## Nuclear nucleic acid-binding protein C1D (C1D), Gallus gallus

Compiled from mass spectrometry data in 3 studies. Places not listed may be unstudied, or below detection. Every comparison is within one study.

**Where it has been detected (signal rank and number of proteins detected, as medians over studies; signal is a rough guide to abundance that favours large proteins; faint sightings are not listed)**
DT40 cells	rank 2600 of 6100 (1 study)
chondrogenic micromass culture	rank 3800 of 5900 (1 study)

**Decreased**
day 15 vs day 1 of chondrogenic culture, in chondrogenic micromass cultures from chicken embryonic limb bud chondroprogenitor cells: quantified only in Day 1 (n=3)
day 6 vs day 1 of chondrogenic culture, in chondrogenic micromass cultures from chicken embryonic limb bud chondroprogenitor cells: quantified only in Day 1 (n=3)

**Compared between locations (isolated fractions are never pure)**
migrasomes (collagen) vs cell body, in Gallus gallus embryo cells: 1.7-fold lower (n=3)
migrasomes (trypsin) vs cell body, in Gallus gallus embryo cells: 1.4-fold lower (n=2)